# Arabidopsis thaliana PIP1-1 (Aquaporin PIP1-1) [P61837]

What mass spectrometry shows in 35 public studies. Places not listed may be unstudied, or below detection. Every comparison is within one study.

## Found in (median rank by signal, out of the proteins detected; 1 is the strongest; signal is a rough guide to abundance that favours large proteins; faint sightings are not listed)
- seedling (Arabidopsis thaliana with Actinacidiphila bryophytorum): no. 440 of 2400 (1 study)
- seedling (Arabidopsis thaliana with Actinacidiphila cocklensis): no. 470 of 2400 (1 study)
- root: no. 890 of 5700 (6 studies, 220 to 3300)
- shoot: no. 1300 of 4400 (5 studies, 1100 to 2400)
- seedling: no. 1300 of 3800 (10 studies, middle half 800 to 1800)
- whole plant: no. 1700 of 4600 (2 studies, 1600 to 1800)
- rosette: no. 2100 of 4600 (2 studies, 590 to 3500)
- leaf: no. 1700 of 2600 (5 studies, 71 to 2200)

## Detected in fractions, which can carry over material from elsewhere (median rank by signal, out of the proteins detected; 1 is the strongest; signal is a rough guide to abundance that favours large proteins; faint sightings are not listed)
- root, plasma membrane: no. 110 of 4800 (1 study)
- chloroplasts: no. 180 of 3700 (1 study)
- leaf, lipid droplets: no. 40 of 140 (1 study)
- leaf, chloroplasts: no. 270 of 1400 (1 study)
- leaf, membranes: no. 440 of 1500 (1 study)

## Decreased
- ciaf1-1 mutant vs wild type Col-0 [leaves of mature rosette of Arabidopsis thaliana]: 1.3x (n=2)
- pNHP1 line vs wild type [leaves of 28-day-old Arabidopsis thaliana plants]: 2.4x (n=3)
- pNHP2 line vs wild type [leaves of 28-day-old Arabidopsis thaliana plants]: 2.4x (n=3)
- 48 h white light vs 0 h (etiolated) [whole seedlings of Arabidopsis thaliana Col-0 grown 3 days in the dark]: 2.5x (n=3)
- var1-1 mutant vs wild type, under cold stress at 12 °C [whole Arabidopsis thaliana plants]: 2.7x (n=3)
- proUBQ10::sfGFP-MfnG (OMY-producing) vs wild type [shoots of 14-day-old Arabidopsis thaliana seedlings grown on MS Gelzan plates]: 1.8x (n=3)
- nitrogen starvation vs control with nitrogen, in atg7 knockout [Arabidopsis thaliana plants]: 2.4x (n=4)
- nitrogen starvation vs control with nitrogen, in atg8 nine-gene mutant [Arabidopsis thaliana plants]: 1.5x (n=4)

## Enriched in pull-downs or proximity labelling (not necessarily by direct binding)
- BIN2-YFP-TurboID vs YFP-YFP-TurboID proximity labeling [transgenic Arabidopsis thaliana seedlings expressing TurboID fusions, grown 16 days on 14N or 15N medium]: 2.8x (n=2)
- NRL5-miniTurbo pull-down vs promoter-only YFP-miniTurbo, both under low water potential [miniTurbo proximity-labelling pull-downs from Arabidopsis thaliana seedlings]: 2.8x (n=4)
- NRL5 P335L-miniTurbo pull-down vs promoter-only YFP-miniTurbo, both on control plates [miniTurbo proximity-labelling pull-downs from Arabidopsis thaliana seedlings]: 2x (n=6)
- AtMC3-GFP pull-down vs wild-type (no GFP) pull-down, both after water withdrawal for 5 days [anti-GFP pull-downs from 3-week-old Arabidopsis thaliana plants]: 5.1x (n=4)